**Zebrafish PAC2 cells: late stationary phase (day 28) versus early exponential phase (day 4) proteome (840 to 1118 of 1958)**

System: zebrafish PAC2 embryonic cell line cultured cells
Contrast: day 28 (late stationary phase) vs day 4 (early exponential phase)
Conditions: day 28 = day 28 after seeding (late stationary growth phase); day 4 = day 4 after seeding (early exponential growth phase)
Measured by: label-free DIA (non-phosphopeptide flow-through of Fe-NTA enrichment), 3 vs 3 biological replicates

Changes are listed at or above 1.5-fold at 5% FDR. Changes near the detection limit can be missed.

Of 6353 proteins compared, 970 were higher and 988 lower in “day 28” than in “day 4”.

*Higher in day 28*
ddt (D-dopachrome decarboxylase): 2.1x, 3/3 agree, q=0.002; man2b1 (Alpha-mannosidase): 2.1x, 3/3 agree, q=0.0002; rrbp1b (Ribosome-binding protein 1b): 2.1x, 3/3 agree, q=0.0009; lmf2a (Lipase maturation factor): 2.1x, 3/3 agree, q=0.001; fbxo2 (F-box only protein 2): 2.1x, 3/3 agree, q=0.0008; txndc5 (Thioredoxin domain-containing protein 5): 2.1x, 3/3 agree, q=0.0004; LOC558721 (Uncharacterized protein): 2.1x, 3/3 agree, q=0.002; ddah2 (Dimethylarginine dimethylaminohydrolase 2): 2.1x, 3/3 agree, q=0.0007; A0A8M9PGZ4: 2.1x, 3/3 agree, q=0.002; pcdh2ab6 (Cadherin-related neuronal receptor variable 6): 2.1x, 3/3 agree, q=0.05; jak1 (Tyrosine-protein kinase JAK1): 2.1x, 3/3 agree, q=0.0009; cbr1 (carbonyl reductase (NADPH)): 2.1x, 3/3 agree, q=0.0003; gaa2 (Lysosomal alpha-glucosidase isoform X3): 2.1x, 3/3 agree, q=0.005; sorbs3 (Vinexin): 2.1x, 3/3 agree, q=0.0006; cdc42bpab (Serine/threonine-protein kinase MRCK alpha): 2.1x, 3/3 agree, q=0.001; ube2r2 (E2 ubiquitin-conjugating enzyme): 2.1x, 3/3 agree, q=0.0002; ralgps2 (Ral-A exchange factor RalGPS2): 2.1x, 3/3 agree, q=0.01; tgfbrap1 (Transforming growth factor-beta receptor-associated protein 1 homolog): 2.1x, 3/3 agree, q=0.0006; fkbp1ab (peptidylprolyl isomerase): 2.1x, 3/3 agree, q=0.002; sypl2b (Synaptophysin-like protein 2b isoform X1): 2.1x, 3/3 agree, q=0.003; znfx1 (NFX1-type zinc finger-containing protein 1): 2.1x, 3/3 agree, q=0.02; ppip5k1a (Inositol hexakisphosphate and diphosphoinositol-pentakisphosphate kinase): 2.1x, 3/3 agree, q=0.0005; p3h3 (procollagen-proline 3-dioxygenase): 2.1x, 3/3 agree, q=0.0002; hint2 (Hint2 protein): 2.1x, 3/3 agree, q=0.005; tmed1b (Transmembrane emp24 domain-containing protein 1b precursor): 2.1x, 3/3 agree, q=0.003; ece2b (endothelin-converting enzyme 1): 2.1x, 3/3 agree, q=0.005.
angpt1 (Angiopoietin-1): 2.1x, 3/3 agree, q=0.006; eno1a (phosphopyruvate hydratase): 2.1x, 3/3 agree, q=0.0007; psmb10 (Proteasome subunit beta): 2.1x, 3/3 agree, q=0.006; cyb5d2 (Neuferricin): 2.1x, 3/3 agree, q=0.04; adam10a (Disintegrin and metalloproteinase domain-containing protein 10): 2.1x, 3/3 agree, q=0.001; elmod2 (ELMO domain-containing protein 2 precursor): 2.1x, 3/3 agree, q=0.01; ago1 (Protein argonaute-1): 2.1x, 3/3 agree, q=0.0006; plxna3 (Plexin A3): 2.1x, 3/3 agree, q=0.001; lamtor1 (Ragulator complex protein LAMTOR1): 2.1x, 3/3 agree, q=0.005; tenm3 (Teneurin-3): 2.1x, 3/3 agree, q=0.0002; lpar5b (Lysophosphatidic acid receptor 5b): 2.1x, 3/3 agree, q=0.009; stat6 (Signal transducer and activator of transcription): 2.1x, 3/3 agree, q=0.0005; rin3 (Ras and Rab interactor 3): 2.1x, 3/3 agree, q=0.0009; A0A8M9QD95: 2.1x, 3/3 agree, q=0.0002; fam20b (Glycosaminoglycan xylosylkinase): 2.1x, 3/3 agree, q=0.006; wdr37 (WD repeat-containing protein 37): 2.1x, 3/3 agree, q=0.004; plod1a (Procollagen-lysine,2-oxoglutarate 5-dioxygenase 1): 2.1x, 3/3 agree, q=0.001; hmox2b (heme oxygenase (biliverdin-producing)): 2.1x, 3/3 agree, q=0.001; npl (N-acetylneuraminate lyase): 2.1x, 3/3 agree, q=0.0008; rdh14b (Retinol dehydrogenase 14b): 2.1x, 3/3 agree, q=0.0008; lpar1 (Lysophosphatidic acid receptor 1): 2.1x, 3/3 agree, q=0.006; kctd12.2 (Potassium channel tetramerisation domain-containing 12.2): 2.1x, 3/3 agree, q=0.0005; gca (Uncharacterized protein LOC449543): 2.1x, 3/3 agree, q=0.0004; mri1 (Methylthioribose-1-phosphate isomerase): 2.1x, 3/3 agree, q=0.0002; coro7 (Coronin): 2.1x, 3/3 agree, q=0.0005; prkd2 (Serine/threonine-protein kinase): 2.1x, 3/3 agree, q=0.0002.
tmem263 (Transmembrane protein 263): 2.1x, 3/3 agree, q=0.0006; gnl1 (Guanine nucleotide-binding protein-like 1): 2.1x, 3/3 agree, q=0.006; vps18 (Vacuolar protein sorting-associated protein 18 homolog): 2.1x, 3/3 agree, q=0.003; mapk1 (Mitogen-activated protein kinase): 2x, 3/3 agree, q=0.002; A0A8M2BFC8: 2x, 3/3 agree, q=0.02; c7a (Complement component C7): 2x, 3/3 agree, q=0.001; zbtb8os (Protein archease): 2x, 3/3 agree, q=0.004; ephx1 (Epoxide hydrolase): 2x, 3/3 agree, q=0.0003; zfyve27 (Protrudin): 2x, 3/3 agree, q=0.02; ech1 (Delta(3,5)-Delta(2,4)-dienoyl-CoA isomerase, mitochondrial): 2x, 3/3 agree, q=0.0002; fam114a1 (Fam114a1 protein): 2x, 3/3 agree, q=0.003; stard13b (StAR-related lipid transfer protein 13): 2x, 3/3 agree, q=0.006; sel1l (Protein sel-1 homolog 1): 2x, 3/3 agree, q=0.001; nudt12 (NAD-capped RNA hydrolase NUDT12): 2x, 3/3 agree, q=0.01; ssrp1b (FACT complex subunit SSRP1): 2x, 3/3 agree, q=0.05; spata20 (Spermatogenesis-associated 20): 2x, 3/3 agree, q=0.002; A0A8M9Q909: 2x, 3/3 agree, q=0.005; c18h3orf33 (C18h3orf33 homolog (H. sapiens)): 2x, 3/3 agree, q=0.01; bcl9l (B-cell CLL/lymphoma 9-like protein isoform X2): 2x, 3/3 agree, q=0.04; nid1a (Nidogen 1a): 2x, 3/3 agree, q=0.002; dhrs1 (Dehydrogenase/reductase (SDR family) member 1): 2x, 3/3 agree, q=0.0002; P5436 (UPF0696 protein C11orf68 homolog): 2x, 3/3 agree, q=0.004; pld3 (5'-3' exonuclease PLD3): 2x, 3/3 agree, q=0.0007; st13 (Hsc70-interacting protein): 2x, 3/3 agree, q=0.0004; mapre2 (Microtubule-associated protein RP/EB family member 2): 2x, 3/3 agree, q=0.008; mtdha (Metadherin a): 2x, 3/3 agree, q=0.0009.
pgm1 (Phosphoglucomutase-1): 2x, 3/3 agree, q=0.0002; A0A8M9PQG3: 2x, 3/3 agree, q=0.002; cd81a (Tetraspanin): 2x, 3/3 agree, q=0.0004; macroh2a1 (Core histone macro-H2A): 2x, 3/3 agree, q=0.0002; btf3l4 (Transcription factor BTF3): 2x, 3/3 agree, q=0.002; A0A8M2B821: 2x, 3/3 agree, q=0.0005; A0A8M9PS55: 2x, 3/3 agree, q=0.001; glmp (Glycosylated lysosomal membrane protein): 2x, 3/3 agree, q=0.003; sntb2 (Beta-2-syntrophin): 2x, 3/3 agree, q=0.002; coasy (Bifunctional coenzyme A synthase): 2x, 3/3 agree, q=0.002; dhrs13a.3 (Zgc:101719): 2x, 3/3 agree, q=0.0002; sec61al2 (Protein transport protein Sec61 subunit alpha-like 2): 2x, 3/3 agree, q=0.01; xylt2 (Xylosyltransferase 2): 2x, 3/3 agree, q=0.005; si:ch211-210c8.6 (Uncharacterized protein si:ch211-210c8.6): 2x, 3/3 agree, q=0.008; veph (Ventricular zone-expressed PH domain-containing protein): 2x, 3/3 agree, q=0.0007; A0A8M1RN75: 2x, 3/3 agree, q=0.0005; ppm1f (Protein phosphatase 1F): 2x, 3/3 agree, q=0.001; tfe3b (Transcription factor E3b isoform X4): 2x, 3/3 agree, q=0.004; marchf5 (E3 ubiquitin-protein ligase MARCHF5): 2x, 3/3 agree, q=0.002; ppap2d (Phosphatidic acid phosphatase type 2D): 2x, 3/3 agree, q=0.003; lman2lb (Lectin, mannose-binding 2-like b): 2x, 3/3 agree, q=0.006; pdp1 ([Pyruvate dehydrogenase [acetyl-transferring]]-phosphatase 1, mitochondrial): 2x, 3/3 agree, q=0.0006; A0A8M2B9I6: 2x, 3/3 agree, q=0.03; si:ch211-91p5.3 (Si:ch211-91p5.3): 2x, 3/3 agree, q=0.02; ppm1e (Protein phosphatase 1E): 2x, 3/3 agree, q=0.006; septin15 (Septin): 2x, 3/3 agree, q=0.0004.
unm_hu7910 (Aspartyl/asparaginyl beta-hydroxylase isoform X3): 2x, 3/3 agree, q=0.0006; zbtb20 (Zinc finger and BTB domain-containing protein 20): 2x, 3/3 agree, q=0.002; neu1 (Sialidase-1): 2x, 3/3 agree, q=0.006; nt5c2a (Cytosolic purine 5'-nucleotidase): 2x, 3/3 agree, q=0.004; arhgef1 (Rho guanine nucleotide exchange factor 1 isoform X9): 2x, 3/3 agree, q=0.0006; plod2 (procollagen-lysine 5-dioxygenase): 2x, 3/3 agree, q=0.003; eci1 (Enoyl-CoA delta isomerase 1, mitochondrial): 2x, 3/3 agree, q=0.0008; pgap1 (GPI inositol-deacylase): 2x, 3/3 agree, q=0.02; pank2 (pantothenate kinase): 2x, 3/3 agree, q=0.02; napsa (Napsin-A precursor): 2x, 3/3 agree, q=0.001; abcg2c (Broad substrate specificity ATP-binding cassette transporter ABCG2c isoform X1): 2x, 3/3 agree, q=0.0004; coq6 (Ubiquinone biosynthesis monooxygenase COQ6, mitochondrial): 2x, 3/3 agree, q=0.001; wu:fi12h07 (Uncharacterized protein LOC550326 precursor): 2x, 3/3 agree, q=0.001; oxr1a (Oxidation resistance protein 1): 2x, 3/3 agree, q=0.02; abhd14b (Putative protein-lysine deacylase ABHD14B): 2x, 3/3 agree, q=0.0002; abhd12 (Lysophosphatidylserine lipase ABHD12): 2x, 3/3 agree, q=0.001; akt1 (non-specific serine/threonine protein kinase): 1.9x, 3/3 agree, q=0.0003; enpp1 (Ectonucleotide pyrophosphatase/phosphodiesterase family member 1 isoform X2): 1.9x, 3/3 agree, q=0.0006; ndufs4 (NADH dehydrogenase [ubiquinone] iron-sulfur protein 4, mitochondrial): 1.9x, 3/3 agree, q=0.004; rnls (Renalase isoform X1): 1.9x, 3/3 agree, q=0.04; naxe (NAD(P)H-hydrate epimerase): 1.9x, 3/3 agree, q=0.0002; acadm (Medium-chain specific acyl-CoA dehydrogenase, mitochondrial): 1.9x, 3/3 agree, q=0.0008; ahr2 (Aryl hydrocarbon receptor): 1.9x, 3/3 agree, q=0.0007; capn1 (Calpain-1 catalytic subunit): 1.9x, 3/3 agree, q=0.0008; bcas3 (BCAS3 microtubule associated cell migration factor): 1.9x, 3/3 agree, q=0.03; anxa11b (Annexin): 1.9x, 3/3 agree, q=0.0008.
zgc:153675 (Uncharacterized protein isoform X1): 1.9x, 3/3 agree, q=0.005; sfxn3 (Sidoreflexin): 1.9x, 3/3 agree, q=0.0003; fam171a1 (Protein FAM171A1 isoform X1): 1.9x, 3/3 agree, q=0.002; nmnat3 (Nicotinamide-nucleotide adenylyltransferase): 1.9x, 3/3 agree, q=0.01; dcakd (Dephospho-CoA kinase domain-containing protein): 1.9x, 3/3 agree, q=0.009; agpat3 (1-acyl-sn-glycerol-3-phosphate acyltransferase gamma): 1.9x, 3/3 agree, q=0.002; sept4b (Septin): 1.9x, 3/3 agree, q=0.001; ptpn3 (protein-tyrosine-phosphatase): 1.9x, 3/3 agree, q=0.02; sntb1 (Beta-1-syntrophin): 1.9x, 3/3 agree, q=0.002; gnas (Guanine nucleotide-binding protein G(s) subunit alpha): 1.9x, 3/3 agree, q=0.04.

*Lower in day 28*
rab32a (Ras-related protein Rab): 2.2x, 3/3 agree, q=0.007; cacybp (Calcyclin-binding protein): 2.2x, 3/3 agree, q=0.001; racgap1 (Rac GTPase-activating protein 1): 2.2x, 3/3 agree, q=0.002; chst6 (Sulfotransferase): 2.2x, 3/3 agree, q=0.02; eef1akmt2 (EEF1A lysine methyltransferase 2): 2.2x, 3/3 agree, q=0.004; afap1l2 (Actin filament-associated protein 1-like 2): 2.2x, 3/3 agree, q=0.0008; ddx5 (RNA helicase): 2.2x, 3/3 agree, q=0.0002; wdr12 (Ribosome biogenesis protein wdr12): 2.2x, 3/3 agree, q=0.0005; acaca (acetyl-CoA carboxylase): 2.2x, 3/3 agree, q=0.0002; thoc7 (THO complex subunit 7 homolog): 2.2x, 3/3 agree, q=0.02; tfb1m (rRNA adenine N(6)-methyltransferase): 2.2x, 3/3 agree, q=0.01; sap30bp (SAP30-binding protein): 2.2x, 3/3 agree, q=0.0005; sbds (Ribosome maturation protein SBDS): 2.2x, 3/3 agree, q=0.006; noc3l (Nucleolar complex protein 3 homolog): 2.2x, 3/3 agree, q=0.002; tmem33 (Transmembrane protein 33): 2.2x, 3/3 agree, q=0.04; papss1 (3'-phosphoadenosine 5'-phosphosulfate synthase 1): 2.1x, 3/3 agree, q=0.0007; slc41a1 (Solute carrier family 41 member 1): 2.1x, 2/2 agree, q=0.03; trmt1 (tRNA (guanine(26)-N(2))-dimethyltransferase): 2.1x, 3/3 agree, q=0.001; xrcc1 (DNA repair protein XRCC1): 2.1x, 3/3 agree, q=0.0009; pbdc1 (Polysaccharide biosynthesis domain-containing 1): 2.1x, 3/3 agree, q=0.03; ireb2 (Iron-responsive element-binding protein 2): 2.1x, 3/3 agree, q=0.0004; eif6 (Eukaryotic translation initiation factor 6): 2.1x, 3/3 agree, q=0.0004; sun2 (SUN domain-containing protein 2): 2.1x, 3/3 agree, q=0.005; afg3l1 (Mitochondrial inner membrane m-AAA protease component AFG3L1): 2.1x, 3/3 agree, q=0.0004; pdcl3 (Phosducin-like protein 3): 2.1x, 3/3 agree, q=0.008; nat10 (RNA cytidine acetyltransferase): 2.1x, 3/3 agree, q=0.0002; bysl (Bystin): 2.1x, 3/3 agree, q=0.02; ikbkg (NF-kappa-B essential modulator): 2.1x, 3/3 agree, q=0.001.
wdr43 (KIAA0007-like protein): 2.1x, 3/3 agree, q=0.0004; nvl (Nuclear VCP-like): 2.1x, 3/3 agree, q=0.0004; slc25a32b (Solute carrier family 25 member 32): 2.1x, 3/3 agree, q=0.01; A0A8M9PEF7: 2.1x, 3/3 agree, q=0.002; aak1a (non-specific serine/threonine protein kinase): 2.1x, 3/3 agree, q=0.0007; emg1 (18S rRNA (pseudouridine(1248)-N1)-methyltransferase): 2.1x, 3/3 agree, q=0.002; camsap1b (Calmodulin-regulated spectrin-associated protein 1-B): 2.1x, 3/3 agree, q=0.002; arih2 (RBR-type E3 ubiquitin transferase): 2.1x, 3/3 agree, q=0.003; eif4g2b (Eukaryotic translation initiation factor 4 gamma 2): 2.1x, 3/3 agree, q=0.001; tktb (transketolase): 2.1x, 3/3 agree, q=0.002; ezrb (Ezrin): 2.1x, 3/3 agree, q=0.0009; ube2d2 (E2 ubiquitin-conjugating enzyme): 2.1x, 3/3 agree, q=0.01; acox3 (Acyl-coenzyme A oxidase): 2.1x, 3/3 agree, q=0.0005; ddc (Aromatic-L-amino-acid decarboxylase): 2.1x, 3/3 agree, q=0.0002; oat (Ornithine aminotransferase): 2.1x, 3/3 agree, q=0.002; pus7 (Pseudouridylate synthase 7 homolog): 2.1x, 3/3 agree, q=0.0007; aatf (Apoptosis-antagonizing transcription factor): 2.1x, 3/3 agree, q=0.002; slc1a3a (Amino acid transporter): 2.1x, 3/3 agree, q=0.0004; si:dkey-33c12.4 (Si:dkey-33c12.4): 2.1x, 3/3 agree, q=0.002; dip2a (Disco-interacting protein 2 homolog A isoform X1): 2.1x, 3/3 agree, q=0.0006; gfm1 (Elongation factor G, mitochondrial): 2.1x, 3/3 agree, q=0.0002; polr2i (DNA-directed RNA polymerase subunit): 2.1x, 3/3 agree, q=0.005; rbm19 (Probable RNA-binding protein 19): 2.1x, 3/3 agree, q=0.001; aamp (Angio-associated migratory cell protein): 2.1x, 3/3 agree, q=0.001; ssu72 (RNA polymerase II subunit A C-terminal domain phosphatase SSU72): 2.1x, 3/3 agree, q=0.004; ppp4r2b (Serine/threonine-protein phosphatase 4 regulatory subunit 2-B): 2.1x, 3/3 agree, q=0.0002; dusp12 (Dual specificity protein phosphatase 12): 2.1x, 3/3 agree, q=0.02; utp6 (U3 small nucleolar RNA-associated protein 6 homolog): 2.1x, 3/3 agree, q=0.001.
grwd1 (Glutamate-rich WD repeat-containing protein 1): 2.1x, 3/3 agree, q=0.002; xrcc4 (DNA repair protein XRCC4): 2.1x, 3/3 agree, q=0.002; ddx20 (Probable ATP-dependent RNA helicase DDX20): 2.1x, 3/3 agree, q=0.01; dhx40 (Probable ATP-dependent RNA helicase DHX40): 2.1x, 3/3 agree, q=0.002; ipo4 (Importin-4): 2.1x, 3/3 agree, q=0.001; pak1ip1 (p21-activated protein kinase-interacting protein 1-like): 2.1x, 3/3 agree, q=0.004; pfkfb4b (6-phosphofructo-2-kinase/fructose-2, 6-bisphosphatase 4b isoform 1): 2.1x, 3/3 agree, q=0.005; ipo9 (Importin-9 isoform X1): 2.1x, 3/3 agree, q=0.0004; exd2 (Exonuclease 3'-5' domain-containing protein 2): 2.1x, 3/3 agree, q=0.0005; sulf1 (Extracellular sulfatase Sulf-1 isoform X1): 2x, 3/3 agree, q=0.02; cse1l (Exportin-2): 2x, 3/3 agree, q=0.0002; mrps26 (Small ribosomal subunit protein mS26): 2x, 3/3 agree, q=0.008; upp1 (Uridine phosphorylase): 2x, 3/3 agree, q=0.003; sgta (Small glutamine-rich tetratricopeptide repeat-containing protein alpha): 2x, 3/3 agree, q=0.008; mkln1 (Mkln1 protein): 2x, 3/3 agree, q=0.002; rfc1 (Replication factor C subunit 1): 2x, 3/3 agree, q=0.004; ythdc2 (RNA helicase): 2x, 3/3 agree, q=0.04; bop1 (Ribosome biogenesis protein bop1): 2x, 3/3 agree, q=0.0003; pitpnaa (Phosphatidylinositol transfer protein alpha isoform): 2x, 3/3 agree, q=0.0008; A0A8M3BE54: 2x, 3/3 agree, q=0.002; hnrnpdl (Heterogeneous nuclear ribonucleoprotein D-like): 2x, 3/3 agree, q=0.0009; ctps1a (CTP synthase): 2x, 3/3 agree, q=0.0003; gnpnat1 (Glucosamine 6-phosphate N-acetyltransferase): 2x, 3/3 agree, q=0.02; dph1 (2-(3-amino-3-carboxypropyl)histidine synthase subunit 1): 2x, 3/3 agree, q=0.003; nle1 (Notchless protein homolog 1): 2x, 3/3 agree, q=0.0002; aldoaa (Fructose-bisphosphate aldolase): 2x, 3/3 agree, q=0.0006; flvcr1 (Choline/ethanolamine transporter FLVCR1): 2x, 3/3 agree, q=0.006; caprin1b (Caprin-1b isoform X2): 2x, 3/3 agree, q=0.0006.
nuak1a (non-specific serine/threonine protein kinase): 2x, 3/3 agree, q=0.0008; asns (Asparagine synthetase [glutamine-hydrolyzing]): 2x, 3/3 agree, q=0.0009; pwp2h (PWP2 periodic tryptophan protein homolog (Yeast)): 2x, 3/3 agree, q=0.0006; nudcd2 (NudC domain-containing 2): 2x, 3/3 agree, q=0.01; txndc9 (Thioredoxin domain-containing protein 9): 2x, 3/3 agree, q=0.003; tdp1 (Tyrosyl-DNA phosphodiesterase 1): 2x, 3/3 agree, q=0.007; ubap2b (Ubiquitin-associated protein 2b isoform X1): 2x, 3/3 agree, q=0.0003; A0A8M9PIV6: 2x, 3/3 agree, q=0.02; bcar1 (Breast cancer anti-estrogen resistance protein 1): 2x, 3/3 agree, q=0.005; dcaf13 (DDB1- and CUL4-associated factor 13): 2x, 3/3 agree, q=0.0004; cyc (Cytochrome c): 2x, 3/3 agree, q=0.003; dync2li1 (Cytoplasmic dynein 2 light intermediate chain 1): 2x, 3/3 agree, q=0.01; nolc1 (Nucleolar and coiled-body phosphoprotein 1): 2x, 3/3 agree, q=0.003; far1 (Fatty acyl-CoA reductase): 2x, 3/3 agree, q=0.02; tma16 (Translation machinery-associated protein 16): 2x, 3/3 agree, q=0.02; myo1d (Unconventional myosin-Id): 2x, 3/3 agree, q=0.0004; aqr (RNA helicase aquarius): 2x, 3/3 agree, q=0.0007; mrpl13 (Large ribosomal subunit protein uL13m): 2x, 3/3 agree, q=0.002; A0A8M3ATA5: 2x, 3/3 agree, q=0.0004; ddx55 (ATP-dependent RNA helicase DDX55): 2x, 3/3 agree, q=0.004; riok2 (Serine/threonine-protein kinase RIO2): 2x, 3/3 agree, q=0.03; nop14 (Nop14-like): 2x, 3/3 agree, q=0.0004; A0A8M1RR41: 2x, 3/3 agree, q=0.01; psph (Phosphoserine phosphatase): 2x, 3/3 agree, q=0.001; hspa9 (Stress-70 protein, mitochondrial): 2x, 3/3 agree, q=0.0003; fkbpl (FK506-binding protein-like): 2x, 3/3 agree, q=0.002; rpf1 (Ribosome production factor 1): 2x, 3/3 agree, q=0.002; pole3 (DNA polymerase epsilon subunit 3): 2x, 3/3 agree, q=0.003.
esf1 (ESF1 homolog): 2x, 3/3 agree, q=0.002; drg1 (Developmentally-regulated GTP-binding protein 1): 2x, 3/3 agree, q=0.0007; rad54l2 (Helicase ARIP4 isoform X1): 2x, 3/3 agree, q=0.02; arhgef28a (Rho guanine nucleotide exchange factor 28 isoform X2): 2x, 3/3 agree, q=0.001; supt16h (FACT complex subunit): 2x, 3/3 agree, q=0.0004; si:dkey-163m14.2 (Proteinase-activated receptor 1): 2x, 3/3 agree, q=0.03; marcksa (Myristoylated alanine-rich C-kinase substrate): 1.9x, 3/3 agree, q=0.02; heatr3 (HEAT repeat-containing 3): 1.9x, 3/3 agree, q=0.0007; slc43a1a (Solute carrier family 43 member 1a): 1.9x, 3/3 agree, q=0.0006; stard4 (StAR-related lipid transfer protein 4): 1.9x, 3/3 agree, q=0.01; map3k15 (mitogen-activated protein kinase kinase kinase): 1.9x, 3/3 agree, q=0.009; mrps17 (Small ribosomal subunit protein uS17m): 1.9x, 3/3 agree, q=0.04; ddx56 (Probable ATP-dependent RNA helicase DDX56): 1.9x, 3/3 agree, q=0.002; spartb (Spartin): 1.9x, 3/3 agree, q=0.01; mphosph6 (M-phase phosphoprotein 6): 1.9x, 3/3 agree, q=0.04; polr2g (DNA-directed RNA polymerase II subunit RPB7): 1.9x, 3/3 agree, q=0.01; mdh1ab (Malate dehydrogenase): 1.9x, 3/3 agree, q=0.02; dtymk (Thymidylate kinase): 1.9x, 3/3 agree, q=0.001; ddx47 (Probable ATP-dependent RNA helicase DDX47): 1.9x, 3/3 agree, q=0.0006; nop16 (Nucleolar protein 16): 1.9x, 2/2 agree, q=0.05; hgh1 (Protein HGH1 homolog): 1.9x, 3/3 agree, q=0.02; gnl3l (FLJ10613-like): 1.9x, 3/3 agree, q=0.004; mthfd1l (Monofunctional C1-tetrahydrofolate synthase, mitochondrial): 1.9x, 3/3 agree, q=0.003; ptrh2 (Peptidyl-tRNA hydrolase 2, mitochondrial): 1.9x, 3/3 agree, q=0.004; abraxas1 (BRCA1-A complex subunit Abraxas 1): 1.9x, 3/3 agree, q=0.007; mrps25 (Small ribosomal subunit protein mS25): 1.9x, 3/3 agree, q=0.004; zgc:55781 (UPF0415 protein C7orf25 homolog): 1.9x, 3/3 agree, q=0.002.